Ccr3 – Probable C-C chemokine receptor type 3 in Mus musculus [P51678]

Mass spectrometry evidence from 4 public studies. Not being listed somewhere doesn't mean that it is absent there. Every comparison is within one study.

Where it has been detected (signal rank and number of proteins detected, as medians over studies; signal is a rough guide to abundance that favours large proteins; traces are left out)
• splenic red pulp macrophages — no. 1600 of 6400 (1 study)
• blood myeloid cells — no. 3200 of 6000 (1 study)
• spleen — no. 5200 of 8200 (2 studies)